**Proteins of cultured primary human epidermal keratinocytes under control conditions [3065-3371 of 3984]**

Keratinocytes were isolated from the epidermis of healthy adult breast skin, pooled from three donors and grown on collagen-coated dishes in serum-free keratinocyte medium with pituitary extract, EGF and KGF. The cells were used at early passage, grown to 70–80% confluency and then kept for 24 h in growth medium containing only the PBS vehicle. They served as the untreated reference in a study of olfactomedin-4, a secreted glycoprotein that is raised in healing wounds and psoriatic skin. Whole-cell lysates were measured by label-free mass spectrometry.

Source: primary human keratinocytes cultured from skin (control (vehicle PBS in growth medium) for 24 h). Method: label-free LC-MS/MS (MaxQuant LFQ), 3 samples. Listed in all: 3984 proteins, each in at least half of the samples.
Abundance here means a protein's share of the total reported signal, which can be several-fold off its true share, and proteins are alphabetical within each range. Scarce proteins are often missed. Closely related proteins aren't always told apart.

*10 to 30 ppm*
symbol	description
AAGAB	Alpha- and gamma-adaptin-binding protein p34
AARS2	Alanine--tRNA ligase, mitochondrial
AASS	Alpha-aminoadipic semialdehyde synthase, mitochondrial
AATF	Protein AATF
ACADSB	Short/branched chain specific acyl-CoA dehydrogenase, mitochondrial
ACIN1	Apoptotic chromatin condensation inducer in the nucleus
ACOT8	Acyl-coenzyme A thioesterase 8
ACTN4	Alpha-actinin-4
ADAM8	Disintegrin and metalloproteinase domain-containing protein 8
AFG2A	ATPase family gene 2 protein homolog A
AGL	Glycogen debranching enzyme
AGPAT2	1-acyl-sn-glycerol-3-phosphate acyltransferase beta
AIDA	Axin interactor, dorsalization-associated protein
AKT2	RAC-beta serine/threonine-protein kinase
ALDH16A1	Aldehyde dehydrogenase family 16 member A1
ANKRD13A	Ankyrin repeat domain-containing protein 13A
ANO6	Anoctamin-6
ARAP1	Arf-GAP with Rho-GAP domain, ANK repeat and PH domain-containing protein 1
ARFIP2	Arfaptin-2
ARHGEF16	Rho guanine nucleotide exchange factor 16
ARHGEF5/ARHGEF35	Rho guanine nucleotide exchange factor 5
ARHGEF7	Rho guanine nucleotide exchange factor 7
ARMC6	Armadillo repeat-containing protein 6
ASCC2	Activating signal cointegrator 1 complex subunit 2
ATG12	Ubiquitin-like protein ATG12
ATG4B	Cysteine protease ATG4B
ATP13A3	Polyamine-transporting ATPase 13A3
ATP2B1	Plasma membrane calcium-transporting ATPase 1
AXL	Tyrosine-protein kinase receptor UFO
BABAM1	BRISC and BRCA1-A complex member 1
BAD	Bcl2-associated agonist of cell death
BCAS2	Pre-mRNA-splicing factor SPF27
BMS1	Ribosome biogenesis protein BMS1 homolog
BOP1	Ribosome biogenesis protein BOP1
BPGM	Bisphosphoglycerate mutase
BSDC1	BSD domain-containing protein 1
CALB1/CALB2	Calbindin
CAMK2D	Calcium/calmodulin-dependent protein kinase type II subunit delta
CAMSAP2	Calmodulin-regulated spectrin-associated protein 2
CARMIL1	F-actin-uncapping protein LRRC16A
CASP7	Caspase-7
CBL	E3 ubiquitin-protein ligase CBL
CBX5	Chromobox protein homolog 5
CCDC51	Mitochondrial potassium channel
CCND2	G1/S-specific cyclin-D2
CD2BP2	CD2 antigen cytoplasmic tail-binding protein 2
CDC123	Translation initiation factor eIF2 assembly protein
CDC23	Cell division cycle protein 23 homolog
CDC27	Cell division cycle protein 27 homolog
CDC34	Ubiquitin-conjugating enzyme E2 R1
CDK12	Cyclin-dependent kinase 12
CDK17	Cyclin-dependent kinase 17
CDK2	Cyclin-dependent kinase 2
CHCHD4	Mitochondrial intermembrane space import and assembly protein 40
CHMP6	Charged multivesicular body protein 6
CIRBP	Cold-inducible RNA-binding protein
CKS1B	Cyclin-dependent kinases regulatory subunit 1
CLCC1	Chloride channel CLIC-like protein 1
CLCN7	H(+)/Cl(-) exchange transporter 7
CMC1	COX assembly mitochondrial protein homolog
CNTN1	Contactin-1
COA6	Cytochrome c oxidase assembly factor 6 homolog
COG4	Conserved oligomeric Golgi complex subunit 4
COMMD9	COMM domain-containing protein 9
COQ9	Ubiquinone biosynthesis protein COQ9, mitochondrial
CORO2A	Coronin-2A
COX7A2L	Cytochrome c oxidase subunit 7A2-like, mitochondrial
CPSF1	Cleavage and polyadenylation specificity factor subunit 1
CSPG4	Chondroitin sulfate proteoglycan 4
CST3	Cystatin-C
CSTF2T	Cleavage stimulation factor subunit 2 tau variant
CTDP1	RNA polymerase II subunit A C-terminal domain phosphatase
CTR9	RNA polymerase-associated protein CTR9 homolog
CTSV	Cathepsin L2
CUX1	Protein CASP
CWF19L1	CWF19-like protein 1
DBT	Lipoamide acyltransferase component of branched-chain alpha-keto acid dehydrogenase complex, mitochondrial
DHX16	Pre-mRNA-splicing factor ATP-dependent RNA helicase DHX16
DIAPH2	Protein diaphanous homolog 2
DNAJB12	DnaJ homolog subfamily B member 12
DNAJC2	DnaJ homolog subfamily C member 2
DNAJC9	DnaJ homolog subfamily C member 9
DOHH	Deoxyhypusine hydroxylase
DPYSL3	Dihydropyrimidinase-related protein 3
ECE1	Endothelin-converting enzyme 1
EIF1B	Eukaryotic translation initiation factor 1b
EIF2AK4	eIF-2-alpha kinase GCN2
ELMO2	Engulfment and cell motility protein 2
ETFDH	Electron transfer flavoprotein-ubiquinone oxidoreductase, mitochondrial
EVI5	Ecotropic viral integration site 5 protein homolog
FAF1	FAS-associated factor 1
FAM91A1	Protein FAM91A1
FAT1	Protocadherin Fat 1
FEZ1	Fasciculation and elongation protein zeta-1
FHIP2A	FHF complex subunit HOOK interacting protein 2A
FLG	Filaggrin
FNDC3B	Fibronectin type III domain-containing protein 3B
FNTB	Protein farnesyltransferase subunit beta
FSTL1	Follistatin-related protein 1
FUNDC2	FUN14 domain-containing protein 2
GATAD2B/GATAD2A	Transcriptional repressor p66-beta
GID8	Glucose-induced degradation protein 8 homolog
GLA	Alpha-galactosidase A
GOLT1B	Vesicle transport protein GOT1B
GSK3A	Glycogen synthase kinase-3 alpha
HARS2	Histidine--tRNA ligase, mitochondrial
HDHD5	Haloacid dehalogenase-like hydrolase domain-containing 5
HECTD1	E3 ubiquitin-protein ligase HECTD1
HGH1	Protein HGH1 homolog
HIP1R	Huntingtin-interacting protein 1-related protein
HSD17B8	(3R)-3-hydroxyacyl-CoA dehydrogenase
HSPA14	Heat shock 70 kDa protein 14
HSPA2	Heat shock-related 70 kDa protein 2
HTRA2	Serine protease HTRA2, mitochondrial
IAH1	Isoamyl acetate-hydrolyzing esterase 1 homolog
IGF1R	Insulin-like growth factor 1 receptor
JMJD6	Bifunctional arginine demethylase and lysyl-hydroxylase JMJD6
KDM5D/KDM5C	Lysine-specific demethylase 5D
KIF1C	Kinesin-like protein KIF1C
KIF3A	Kinesin-like protein KIF3A
KYAT1	Kynurenine--oxoglutarate transaminase 1
LACTB	Serine beta-lactamase-like protein LACTB, mitochondrial
LAMB1	Laminin subunit beta-1
LPGAT1	Acyl-CoA:lysophosphatidylglycerol acyltransferase 1
LPXN	Leupaxin
LSG1	Large subunit GTPase 1 homolog
LSM5	U6 snRNA-associated Sm-like protein LSm5
MAN1A2	Mannosyl-oligosaccharide 1,2-alpha-mannosidase IB
MAN1B1	Endoplasmic reticulum mannosyl-oligosaccharide 1,2-alpha-mannosidase
MAP1B	Microtubule-associated protein 1B
MAP2	Microtubule-associated protein 2
MAP4K4	Mitogen-activated protein kinase kinase kinase kinase 4
MAPK13	Mitogen-activated protein kinase 13
MAPK9	Mitogen-activated protein kinase 9
MARK2	Serine/threonine-protein kinase MARK2
MARK3	MAP/microtubule affinity-regulating kinase 3
MCAT	Malonyl-CoA-acyl carrier protein transacylase, mitochondrial
MGST2	Microsomal glutathione S-transferase 2
MIA2	Melanoma inhibitory activity protein 2
MICAL1	[F-actin]-monooxygenase MICAL1
MICAL2	[F-actin]-monooxygenase MICAL2
MID1IP1	Mid1-interacting protein 1
MISP	Mitotic interactor and substrate of PLK1
MON2	Protein MON2 homolog
MOSPD2	Motile sperm domain-containing protein 2
MPC2	Mitochondrial pyruvate carrier 2
MPZL1	Myelin protein zero-like protein 1
MRPL22	Large ribosomal subunit protein uL22m
MRPL28	Large ribosomal subunit protein bL28m
MRPL37	Large ribosomal subunit protein mL37
MRPL38	Large ribosomal subunit protein mL38
MRPL41	Large ribosomal subunit protein mL41
MRPL45	Large ribosomal subunit protein mL45
MRPL47	Large ribosomal subunit protein uL29m
MRPL49	Large ribosomal subunit protein mL49
MRPL50	Large ribosomal subunit protein mL50
MRPS10	Small ribosomal subunit protein uS10m
MRPS16	Small ribosomal subunit protein bS16m
MRPS35	Small ribosomal subunit protein mS35
MRRF	Ribosome-recycling factor, mitochondrial
MTM1	Myotubularin
MTR	Methionine synthase
MVB12A	Multivesicular body subunit 12A
MYO5A	Unconventional myosin-Va
NDE1	Nuclear distribution protein nudE homolog 1
NDUFA11	NADH dehydrogenase [ubiquinone] 1 alpha subcomplex subunit 11
NEK7	Serine/threonine-protein kinase Nek7
NFKB2	Nuclear factor NF-kappa-B p100 subunit
NFKBIB	NF-kappa-B inhibitor beta
NLRP2	NACHT, LRR and PYD domains-containing protein 2
NOL11	Nucleolar protein 11
NOP9	Nucleolar protein 9
NOS1	Nitric oxide synthase 1
NR2C2AP	Nuclear receptor 2C2-associated protein
NUP160	Nuclear pore complex protein Nup160
NUP214	Nuclear pore complex protein Nup214
NUP85	Nuclear pore complex protein Nup85
OGFOD1	Prolyl 3-hydroxylase OGFOD1
OGFR	Opioid growth factor receptor
OSBPL2	Oxysterol-binding protein-related protein 2
PACS1	Phosphofurin acidic cluster sorting protein 1
PBK	Lymphokine-activated killer T-cell-originated protein kinase
PCID2	PCI domain-containing protein 2
PDXDC1	Pyridoxal-dependent decarboxylase domain-containing protein 1
PEX19	Peroxisomal biogenesis factor 19
PEX3	Peroxisomal biogenesis factor 3
PIEZO1	Piezo-type mechanosensitive ion channel component 1
PIGG	GPI ethanolamine phosphate transferase 2, catalytic subunit
PIGK	GPI-anchor transamidase
PIH1D1	PIH1 domain-containing protein 1
PIK3C2A	Phosphatidylinositol 4-phosphate 3-kinase C2 domain-containing subunit alpha
PIK3C3	Phosphatidylinositol 3-kinase catalytic subunit type 3
PNPLA6	Patatin-like phospholipase domain-containing protein 6
POLD2	DNA polymerase delta subunit 2
POLR1B	DNA-directed RNA polymerase I subunit RPA2
POMP	Proteasome maturation protein
PPFIA2/PPFIA1	Liprin-alpha-2
PPIE	Peptidyl-prolyl cis-trans isomerase E
PPIL3	Peptidyl-prolyl cis-trans isomerase-like 3
PPP1R11	E3 ubiquitin-protein ligase PPP1R11
PPP4R3A	Serine/threonine-protein phosphatase 4 regulatory subunit 3A
PPWD1	Peptidylprolyl isomerase domain and WD repeat-containing protein 1
PRKAB1	5'-AMP-activated protein kinase subunit beta-1
PRKACB	cAMP-dependent protein kinase catalytic subunit beta
PRKD2	Serine/threonine-protein kinase D2
PROSER2	Proline and serine-rich protein 2
PRPF38B	Pre-mRNA-splicing factor 38B
PSME4	Proteasome activator complex subunit 4
PTGFRN	Prostaglandin F2 receptor negative regulator
PTK7	Inactive tyrosine-protein kinase 7
PURB	Transcriptional regulator protein Pur-beta
PYCR3	Pyrroline-5-carboxylate reductase 3
RAB23	Ras-related protein Rab-23
RAB27B/RAB27A	Ras-related protein Rab-27B
RAB3B	Ras-related protein Rab-3B
RAB8B	Ras-related protein Rab-8B
RANBP9	Ran-binding protein 9
RAP1A	Ras-related protein Rap-1A
RBM22	Pre-mRNA-splicing factor RBM22
RBM26	RNA-binding protein 26
RELCH	RAB11-binding protein RELCH
REPS1	RalBP1-associated Eps domain-containing protein 1
RFTN1	Raftlin
RGS10	Regulator of G-protein signaling 10
RICTOR	Rapamycin-insensitive companion of mTOR
RNF25	E3 ubiquitin-protein ligase RNF25
RNMT	mRNA cap guanine-N(7) methyltransferase
RNPS1	RNA-binding protein with serine-rich domain 1
RPS6KA4	Ribosomal protein S6 kinase alpha-4
RPTOR	Regulatory-associated protein of mTOR
RRP1	Ribosomal RNA processing protein 1 homolog A
SCFD2	Sec1 family domain-containing protein 2
SDAD1	Protein SDA1 homolog
SDF4	45 kDa calcium-binding protein
SEC24B	Protein transport protein Sec24B
SELENOO	Protein adenylyltransferase SelO, mitochondrial
SHC1	SHC-transforming protein 1
SIL1	Nucleotide exchange factor SIL1
SIRT5	NAD-dependent protein deacylase sirtuin-5, mitochondrial
SLC15A4	Solute carrier family 15 member 4
SLC25A10	Mitochondrial dicarboxylate carrier
SLC25A12	Electrogenic aspartate/glutamate antiporter SLC25A12, mitochondrial
SLC6A15	Sodium-dependent neutral amino acid transporter B(0)AT2
SMAD4	Mothers against decapentaplegic homolog 4
SMAP2	Stromal membrane-associated protein 2
SMARCA4	SWI/SNF-related matrix-associated actin-dependent regulator of chromatin subfamily A member 4
SMARCAD1	SWI/SNF-related matrix-associated actin-dependent regulator of chromatin subfamily A containing DEAD/H box 1
SMARCD2	SWI/SNF-related matrix-associated actin-dependent regulator of chromatin subfamily D member 2
SNX17	Sorting nexin-17
SPG21	Maspardin
SPRY4	Protein sprouty homolog 4
SPRYD4	SPRY domain-containing protein 4
SRGAP2	SLIT-ROBO Rho GTPase-activating protein 2
SSRP1	FACT complex subunit SSRP1
STAP2	Signal-transducing adaptor protein 2
STING1	Stimulator of interferon genes protein
STK38	Serine/threonine-protein kinase 38
STRIP1	Striatin-interacting protein 1
STRN4	Striatin-4
STX16	Syntaxin-16
STX3	Syntaxin-3
TACC1	Transforming acidic coiled-coil-containing protein 1
TBC1D15	TBC1 domain family member 15
TBC1D9B	TBC1 domain family member 9B
THOC2	THO complex subunit 2
THUMPD3	tRNA (guanine(6)-N(2))-methyltransferase THUMP3
TMA16	Translation machinery-associated protein 16
TMEM245	Transmembrane protein 245
TNFRSF10A	Tumor necrosis factor receptor superfamily member 10A
TNFRSF10B	Tumor necrosis factor receptor superfamily member 10B
TNPO2	Transportin-2
TRABD	TraB domain-containing protein
TRIP12	E3 ubiquitin-protein ligase TRIP12
TRMT6	tRNA (adenine(58)-N(1))-methyltransferase non-catalytic subunit TRM6
TRPM4	Transient receptor potential cation channel subfamily M member 4
TTC17	Tetratricopeptide repeat protein 17
TTC39C	Tetratricopeptide repeat protein 39C
TTPAL	Alpha-tocopherol transfer protein-like
TUBGCP6	Gamma-tubulin complex component 6
UBAC2	Ubiquitin-associated domain-containing protein 2
UBE2L6	Ubiquitin/ISG15-conjugating enzyme E2 L6
UBE2O	(E3-independent) E2 ubiquitin-conjugating enzyme
UBE3A	Ubiquitin-protein ligase E3A
UBE4A	Ubiquitin conjugation factor E4 A
UBE4B	Ubiquitin conjugation factor E4 B
URI1	Unconventional prefoldin RPB5 interactor 1
USE1	Vesicle transport protein USE1
USP4	Ubiquitin carboxyl-terminal hydrolase 4
UTP20	Small subunit processome component 20 homolog
VAV2	Guanine nucleotide exchange factor VAV2
VPS35L	VPS35 endosomal protein-sorting factor-like
VPS37A	Vacuolar protein sorting-associated protein 37A
VPS50	Syndetin
VRK2	Serine/threonine-protein kinase VRK2
WBP2	WW domain-binding protein 2
WDR11	WD repeat-containing protein 11
WDR26	WD repeat-containing protein 26
WDR47	WD repeat-containing protein 47
WDR91	WD repeat-containing protein 91
WFS1	Wolframin
XRN1	5'-3' exoribonuclease 1
YIF1B	Protein YIF1B
YME1L1	ATP-dependent zinc metalloprotease YME1L1
ZC3HC1	Zinc finger C3HC-type protein 1
ZFAND1	AN1-type zinc finger protein 1
ZNF598	E3 ubiquitin-protein ligase ZNF598
ZNG1F/ZNG1A/ZNG1C/…	Zinc-regulated GTPase metalloprotein activator 1F